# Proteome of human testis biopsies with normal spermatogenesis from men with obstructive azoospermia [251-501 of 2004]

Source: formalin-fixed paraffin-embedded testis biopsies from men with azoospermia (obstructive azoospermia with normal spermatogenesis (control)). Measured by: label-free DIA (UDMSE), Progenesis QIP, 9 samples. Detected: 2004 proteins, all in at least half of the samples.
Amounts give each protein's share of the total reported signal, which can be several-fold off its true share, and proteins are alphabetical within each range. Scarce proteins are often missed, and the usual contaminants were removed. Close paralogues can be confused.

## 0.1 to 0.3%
{"gene": "COPB2", "protein": "Coatomer subunit beta'"}
{"gene": "GLUD2/CCDC182", "protein": "Glutamate dehydrogenase 2, mitochondrial"}
{"gene": "NPM1", "protein": "Nucleophosmin"}
{"gene": "PRDX2", "protein": "Peroxiredoxin-2"}
{"gene": "SAFB", "protein": "Scaffold attachment factor B1"}
{"gene": "SEPTIN9", "protein": "Septin-9"}

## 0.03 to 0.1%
{"gene": "ACADVL", "name": "Very long-chain specific acyl-CoA dehydrogenase, mitochondrial"}
{"gene": "ACSL1", "name": "Long-chain-fatty-acid--CoA ligase 1"}
{"gene": "ACTN1", "name": "Alpha-actinin-1"}
{"gene": "ACTR3/ACTR3B", "name": "Actin-related protein 3"}
{"gene": "ADD1", "name": "Alpha-adducin"}
{"gene": "ADH5", "name": "Alcohol dehydrogenase class-3"}
{"gene": "AFG2A", "name": "ATPase family gene 2 protein homolog A"}
{"gene": "AFG2B", "name": "ATPase family gene 2 protein homolog B"}
{"gene": "AGPS", "name": "Alkyldihydroxyacetonephosphate synthase, peroxisomal"}
{"gene": "AK1", "name": "Adenylate kinase isoenzyme 1"}
{"gene": "ALDH7A1", "name": "Alpha-aminoadipic semialdehyde dehydrogenase"}
{"gene": "ANKRD12", "name": "Ankyrin repeat domain-containing protein 12"}
{"gene": "ANXA1", "name": "Annexin A1"}
{"gene": "ANXA2", "name": "Annexin A2"}
{"gene": "AP2A1", "name": "AP-2 complex subunit alpha-1"}
{"gene": "APPL2", "name": "DCC-interacting protein 13-beta"}
{"gene": "ARCN1", "name": "Coatomer subunit delta"}
{"gene": "ATAD3A/ATAD3C", "name": "ATPase family AAA domain-containing protein 3A"}
{"gene": "ATP1A1/ATP1A4", "name": "Sodium/potassium-transporting ATPase subunit alpha-1"}
{"gene": "ATP2A1", "name": "Sarcoplasmic/endoplasmic reticulum calcium ATPase 1"}
{"gene": "ATP5PD", "name": "ATP synthase peripheral stalk subunit d, mitochondrial"}
{"gene": "BCOR", "name": "BCL-6 corepressor"}
{"gene": "BGN", "name": "Biglycan"}
{"gene": "C4B/C4A", "name": "Complement C4-B"}
{"gene": "CAP1", "name": "Adenylyl cyclase-associated protein 1"}
{"gene": "CAPZA2", "name": "F-actin-capping protein subunit alpha-2"}
{"gene": "CAPZB", "name": "F-actin-capping protein subunit beta"}
{"gene": "CAVIN1", "name": "Caveolae-associated protein 1"}
{"gene": "CBR1", "name": "Carbonyl reductase [NADPH] 1"}
{"gene": "CCT6B", "name": "T-complex protein 1 subunit zeta-2"}
{"gene": "CDC37", "name": "Hsp90 co-chaperone Cdc37"}
{"gene": "CEP170", "name": "Centrosomal protein of 170 kDa"}
{"gene": "CFH", "name": "Complement factor H"}
{"gene": "CGNL1", "name": "Cingulin-like protein 1"}
{"gene": "CIRBP", "name": "Cold-inducible RNA-binding protein"}
{"gene": "CLIP2", "name": "CAP-Gly domain-containing linker protein 2"}
{"gene": "CMAS", "name": "N-acylneuraminate cytidylyltransferase"}
{"gene": "COL18A1", "name": "Collagen alpha-1(XVIII) chain"}
{"gene": "COL4A2", "name": "Collagen alpha-2(IV) chain"}
{"gene": "COL4A5", "name": "Collagen alpha-5(IV) chain"}
{"gene": "COPA", "name": "Coatomer subunit alpha"}
{"gene": "CORO7", "name": "Coronin-7"}
{"gene": "COX4I1", "name": "Cytochrome c oxidase subunit 4 isoform 1, mitochondrial"}
{"gene": "CSE1L", "name": "Exportin-2"}
{"gene": "CYB5R1", "name": "NADH-cytochrome b5 reductase 1"}
{"gene": "CYC1", "name": "Cytochrome c1, heme protein, mitochondrial"}
{"gene": "DARS1", "name": "Aspartate--tRNA ligase, cytoplasmic"}
{"gene": "DDX4", "name": "Probable ATP-dependent RNA helicase DDX4"}
{"gene": "DECR1", "name": "2,4-dienoyl-CoA reductase [(3E)-enoyl-CoA-producing], mitochondrial"}
{"gene": "DLST", "name": "Dihydrolipoyllysine-residue succinyltransferase component of 2-oxoglutarate dehydrogenase complex, mitochondrial"}
{"gene": "DNAJA2", "name": "DnaJ homolog subfamily A member 2"}
{"gene": "DNAJB1", "name": "DnaJ homolog subfamily B member 1"}
{"gene": "DPEP1", "name": "Dipeptidase 1"}
{"gene": "DPYSL2", "name": "Dihydropyrimidinase-related protein 2"}
{"gene": "DR1", "name": "Protein Dr1"}
{"gene": "DYNC1LI1", "name": "Cytoplasmic dynein 1 light intermediate chain 1"}
{"gene": "ECH1", "name": "Delta(3,5)-Delta(2,4)-dienoyl-CoA isomerase, mitochondrial"}
{"gene": "EEF1G", "name": "Elongation factor 1-gamma"}
{"gene": "EFHD2/EFHD1", "name": "EF-hand domain-containing protein D2"}
{"gene": "EFTUD2", "name": "116 kDa U5 small nuclear ribonucleoprotein component"}
{"gene": "EIF3G", "name": "Eukaryotic translation initiation factor 3 subunit G"}
{"gene": "EIF3L", "name": "Eukaryotic translation initiation factor 3 subunit L"}
{"gene": "EIF4A3", "name": "Eukaryotic initiation factor 4A-III"}
{"gene": "EIF4G2", "name": "Eukaryotic translation initiation factor 4 gamma 2"}
{"gene": "ERCC6L2", "name": "DNA excision repair protein ERCC-6-like 2"}
{"gene": "ERGIC1", "name": "Endoplasmic reticulum-Golgi intermediate compartment protein 1"}
{"gene": "ERP29", "name": "Endoplasmic reticulum resident protein 29"}
{"gene": "ESD", "name": "S-formylglutathione hydrolase"}
{"gene": "ETFA", "name": "Electron transfer flavoprotein subunit alpha, mitochondrial"}
{"gene": "EWSR1", "name": "RNA-binding protein EWS"}
{"gene": "F13A1", "name": "Coagulation factor XIII A chain"}
{"gene": "F2", "name": "Prothrombin"}
{"gene": "FABP3", "name": "Fatty acid-binding protein, heart"}
{"gene": "FAM184A/TCEAL8", "name": "Protein FAM184A"}
{"gene": "FGG", "name": "Fibrinogen gamma chain"}
{"gene": "FIGNL1", "name": "Fidgetin-like protein 1"}
{"gene": "FKBP4", "name": "Peptidyl-prolyl cis-trans isomerase FKBP4"}
{"gene": "GALK1", "name": "Galactokinase"}
{"gene": "GBP1", "name": "Guanylate-binding protein 1"}
{"gene": "GLOD4", "name": "Glyoxalase domain-containing protein 4"}
{"gene": "GLUD1", "name": "Glutamate dehydrogenase 1, mitochondrial"}
{"gene": "GNA13", "name": "Guanine nucleotide-binding protein subunit alpha-13"}
{"gene": "GPI", "name": "Glucose-6-phosphate isomerase"}
{"gene": "GRHPR", "name": "Glyoxylate reductase/hydroxypyruvate reductase"}
{"gene": "GSTA1", "name": "Glutathione S-transferase A1"}
{"gene": "H1-0", "name": "Histone H1.0"}
{"gene": "H1-6/H1-5", "name": "Histone H1t"}
{"gene": "H6PD", "name": "GDH/6PGL endoplasmic bifunctional protein"}
{"gene": "HBB", "name": "Hemoglobin subunit beta"}
{"gene": "HERC5", "name": "E3 ISG15--protein ligase HERC5"}
{"gene": "HNRNPD", "name": "Heterogeneous nuclear ribonucleoprotein D0"}
{"gene": "HNRNPDL", "name": "Heterogeneous nuclear ribonucleoprotein D-like"}
{"gene": "HNRNPF", "name": "Heterogeneous nuclear ribonucleoprotein F"}
{"gene": "HNRNPH3", "name": "Heterogeneous nuclear ribonucleoprotein H3"}
{"gene": "HNRNPL", "name": "Heterogeneous nuclear ribonucleoprotein L"}
{"gene": "HNRNPR", "name": "Heterogeneous nuclear ribonucleoprotein R"}
{"gene": "HP/HPR", "name": "Haptoglobin"}
{"gene": "HPRT1", "name": "Hypoxanthine-guanine phosphoribosyltransferase"}
{"gene": "HSD17B10", "name": "3-hydroxyacyl-CoA dehydrogenase type-2"}
{"gene": "HSD17B4", "name": "Peroxisomal multifunctional enzyme type 2"}
{"gene": "HSPB1", "name": "Heat shock protein beta-1"}
{"gene": "HSPE1", "name": "10 kDa heat shock protein, mitochondrial"}
{"gene": "HSPH1", "name": "Heat shock protein 105 kDa"}
{"gene": "IGHG2", "name": "Immunoglobulin heavy constant gamma 2"}
{"gene": "ILK", "name": "Scaffold protein ILK"}
{"gene": "ILVBL", "name": "2-hydroxyacyl-CoA lyase 2"}
{"gene": "INA", "name": "Alpha-internexin"}
{"gene": "IPO4", "name": "Importin-4"}
{"gene": "IPO5", "name": "Importin-5"}
{"gene": "KCTD12", "name": "BTB/POZ domain-containing protein KCTD12"}
{"gene": "KDR", "name": "Vascular endothelial growth factor receptor 2"}
{"gene": "KHSRP", "name": "Far upstream element-binding protein 2"}
{"gene": "KIF13B", "name": "Kinesin-like protein KIF13B"}
{"gene": "KIF5A", "name": "Kinesin heavy chain isoform 5A"}
{"gene": "KPNA2", "name": "Importin subunit alpha-1"}
{"gene": "LAMB1", "name": "Laminin subunit beta-1"}
{"gene": "LDHA", "name": "L-lactate dehydrogenase A chain"}
{"gene": "LGALS3BP", "name": "Galectin-3-binding protein"}
{"gene": "LMAN1", "name": "Protein ERGIC-53"}
{"gene": "LMNB1", "name": "Lamin-B1"}
{"gene": "LONP1", "name": "Lon protease homolog, mitochondrial"}
{"gene": "LRWD1", "name": "Leucine-rich repeat and WD repeat-containing protein 1"}
{"gene": "LUM", "name": "Lumican"}
{"gene": "MAGEB3", "name": "Melanoma-associated antigen B3"}
{"gene": "MBOAT7", "name": "Membrane-bound acylglycerophosphatidylinositol O-acyltransferase MBOAT7"}
{"gene": "ME2", "name": "NAD-dependent malic enzyme, mitochondrial"}
{"gene": "MFAP4", "name": "Microfibril-associated glycoprotein 4"}
{"gene": "MYG1", "name": "MYG1 exonuclease"}
{"gene": "MYH14", "name": "Myosin-14"}
{"gene": "MYO1C", "name": "Unconventional myosin-Ic"}
{"gene": "MYO6", "name": "Unconventional myosin-VI"}
{"gene": "NASP", "name": "Nuclear autoantigenic sperm protein"}
{"gene": "NDUFV1", "name": "NADH dehydrogenase [ubiquinone] flavoprotein 1, mitochondrial"}
{"gene": "NEFH", "name": "Neurofilament heavy polypeptide"}
{"gene": "NEURL3", "name": "E3 ubiquitin-protein ligase NEURL3"}
{"gene": "P4HA1", "name": "Prolyl 4-hydroxylase subunit alpha-1"}
{"gene": "PABPC1", "name": "Polyadenylate-binding protein 1"}
{"gene": "PABPC5", "name": "Polyadenylate-binding protein 5"}
{"gene": "PCNA", "name": "Proliferating cell nuclear antigen"}
{"gene": "PDHA1", "name": "Pyruvate dehydrogenase E1 component subunit alpha, somatic form, mitochondrial"}
{"gene": "PFKM", "name": "ATP-dependent 6-phosphofructokinase, muscle type"}
{"gene": "PGRMC1", "name": "Membrane-associated progesterone receptor component 1"}
{"gene": "PHB2", "name": "Prohibitin-2"}
{"gene": "PIK3C2A", "name": "Phosphatidylinositol 4-phosphate 3-kinase C2 domain-containing subunit alpha"}
{"gene": "PKLR", "name": "Pyruvate kinase PKLR"}
{"gene": "PLD1", "name": "Phospholipase D1"}
{"gene": "PLIN3", "name": "Perilipin-3"}
{"gene": "PLXNA3", "name": "Plexin-A3"}
{"gene": "PON2", "name": "Serum paraoxonase/arylesterase 2"}
{"gene": "POR", "name": "NADPH--cytochrome P450 reductase"}
{"gene": "POTEE", "name": "POTE ankyrin domain family member E"}
{"gene": "PPIB", "name": "Peptidyl-prolyl cis-trans isomerase B"}
{"gene": "PPP2CB/PPP2CA", "name": "Serine/threonine-protein phosphatase 2A catalytic subunit beta isoform"}
{"gene": "PPP2R1A", "name": "Serine/threonine-protein phosphatase 2A 65 kDa regulatory subunit A alpha isoform"}
{"gene": "PPP2R2A", "name": "Serine/threonine-protein phosphatase 2A 55 kDa regulatory subunit B alpha isoform"}
{"gene": "PPT1", "name": "Palmitoyl-protein thioesterase 1"}
{"gene": "PRDX3", "name": "Thioredoxin-dependent peroxide reductase, mitochondrial"}
{"gene": "PRDX4", "name": "Peroxiredoxin-4"}
{"gene": "PREP", "name": "Prolyl endopeptidase"}
{"gene": "PRKAR2A", "name": "cAMP-dependent protein kinase type II-alpha regulatory subunit"}
{"gene": "PRKCSH", "name": "Glucosidase 2 subunit beta"}
{"gene": "PSMA4", "name": "Proteasome subunit alpha type-4"}
{"gene": "PSMA6", "name": "Proteasome subunit alpha type-6"}
{"gene": "PSMB1", "name": "Proteasome subunit beta type-1"}
{"gene": "PSMC2", "name": "26S proteasome regulatory subunit 7"}
{"gene": "PSMC4", "name": "26S proteasome regulatory subunit 6B"}
{"gene": "PSMD2", "name": "26S proteasome non-ATPase regulatory subunit 2"}
{"gene": "PSPC1", "name": "Paraspeckle component 1"}
{"gene": "PTBP2", "name": "Polypyrimidine tract-binding protein 2"}
{"gene": "PYGB", "name": "Glycogen phosphorylase, brain form"}
{"gene": "QARS1", "name": "Glutamine--tRNA ligase"}
{"gene": "QDPR", "name": "Dihydropteridine reductase"}
{"gene": "RAN", "name": "GTP-binding nuclear protein Ran"}
{"gene": "RB1CC1", "name": "RB1-inducible coiled-coil protein 1"}
{"gene": "RDH11", "name": "Retinol dehydrogenase 11"}
{"gene": "RDX", "name": "Radixin"}
{"gene": "RNPEP", "name": "Aminopeptidase B"}
{"gene": "RPL10/RPL10L", "name": "Large ribosomal subunit protein uL16"}
{"gene": "RPL11", "name": "Large ribosomal subunit protein uL5"}
{"gene": "RPL13", "name": "Large ribosomal subunit protein eL13"}
{"gene": "RPL18", "name": "Large ribosomal subunit protein eL18"}
{"gene": "RPL18A", "name": "Large ribosomal subunit protein eL20"}
{"gene": "RPL23", "name": "Large ribosomal subunit protein uL14"}
{"gene": "RPL27", "name": "Large ribosomal subunit protein eL27"}
{"gene": "RPL30", "name": "Large ribosomal subunit protein eL30"}
{"gene": "RPL34", "name": "Large ribosomal subunit protein eL34"}
{"gene": "RPL4", "name": "Large ribosomal subunit protein uL4"}
{"gene": "RPLP2", "name": "Large ribosomal subunit protein P2"}
{"gene": "RPN2", "name": "Dolichyl-diphosphooligosaccharide--protein glycosyltransferase subunit 2"}
{"gene": "RPS15A", "name": "Small ribosomal subunit protein uS8"}
{"gene": "RPS16", "name": "Small ribosomal subunit protein uS9"}
{"gene": "RPS18", "name": "Small ribosomal subunit protein uS13"}
{"gene": "RPS20", "name": "Small ribosomal subunit protein uS10"}
{"gene": "RPS3", "name": "Small ribosomal subunit protein uS3"}
{"gene": "RPS3A", "name": "Small ribosomal subunit protein eS1"}
{"gene": "RPS4X", "name": "Small ribosomal subunit protein eS4, X isoform"}
{"gene": "RPS5", "name": "Small ribosomal subunit protein uS7"}
{"gene": "RPS8", "name": "Small ribosomal subunit protein eS8"}
{"gene": "RPS9", "name": "Small ribosomal subunit protein uS4"}
{"gene": "RPSA", "name": "Small ribosomal subunit protein uS2"}
{"gene": "SCCPDH", "name": "Saccharopine dehydrogenase-like oxidoreductase"}
{"gene": "SCEL", "name": "Sciellin"}
{"gene": "SCP2", "name": "Sterol carrier protein 2"}
{"gene": "SEC22B", "name": "Vesicle-trafficking protein SEC22b"}
{"gene": "SEPTIN14", "name": "Septin-14"}
{"gene": "SERPINB6", "name": "Serpin B6"}
{"gene": "SF3B1", "name": "Splicing factor 3B subunit 1"}
{"gene": "SFXN1", "name": "Sideroflexin-1"}
{"gene": "SFXN3", "name": "Sideroflexin-3"}
{"gene": "SLC25A13", "name": "Electrogenic aspartate/glutamate antiporter SLC25A13, mitochondrial"}
{"gene": "SLC25A3", "name": "Solute carrier family 25 member 3"}
{"gene": "SLC25A6", "name": "ADP/ATP translocase 3"}
{"gene": "SPTY2D1", "name": "Protein SPT2 homolog"}
{"gene": "SRSF7", "name": "Serine/arginine-rich splicing factor 7"}
{"gene": "SRSF9", "name": "Serine/arginine-rich splicing factor 9"}
{"gene": "STIM1", "name": "Stromal interaction molecule 1"}
{"gene": "STMN1", "name": "Stathmin"}
{"gene": "SUGP2", "name": "SURP and G-patch domain-containing protein 2"}
{"gene": "SYNCRIP", "name": "Heterogeneous nuclear ribonucleoprotein Q"}
{"gene": "SYPL1", "name": "Synaptophysin-like protein 1"}
{"gene": "TAGLN2/TAGLN3", "name": "Transgelin-2"}
{"gene": "TEX101", "name": "Testis-expressed protein 101"}
{"gene": "TGFBI", "name": "Transforming growth factor-beta-induced protein ig-h3"}
{"gene": "TJP1", "name": "Tight junction protein 1"}
{"gene": "TKTL2", "name": "Transketolase-like protein 2"}
{"gene": "TMPO", "name": "Lamina-associated polypeptide 2, isoform alpha"}
{"gene": "TMT1A", "name": "Thiol S-methyltransferase TMT1A"}
{"gene": "TPM2", "name": "Tropomyosin beta chain"}
{"gene": "TRAP1", "name": "Heat shock protein 75 kDa, mitochondrial"}
{"gene": "TSN", "name": "Translin"}
{"gene": "TSPYL5", "name": "Testis-specific Y-encoded-like protein 5"}
{"gene": "TTBK1", "name": "Tau-tubulin kinase 1"}
{"gene": "TTLL12", "name": "Tubulin--tyrosine ligase-like protein 12"}
{"gene": "TUBB4A", "name": "Tubulin beta-4A chain"}
{"gene": "UFL1", "name": "E3 UFM1-protein ligase 1"}
{"gene": "UGGT1", "name": "UDP-glucose:glycoprotein glucosyltransferase 1"}
{"gene": "VAPA", "name": "Vesicle-associated membrane protein-associated protein A"}
{"gene": "VWA3B", "name": "von Willebrand factor A domain-containing protein 3B"}
{"gene": "VWA8", "name": "von Willebrand factor A domain-containing protein 8"}
{"gene": "WDR1", "name": "WD repeat-containing protein 1"}
{"gene": "WWC1", "name": "Protein KIBRA"}
{"gene": "XPNPEP1", "name": "Xaa-Pro aminopeptidase 1"}
{"gene": "XPO1", "name": "Exportin-1"}
{"gene": "YBX1", "name": "Y-box-binding protein 1"}
{"gene": "YKT6", "name": "Synaptobrevin homolog YKT6"}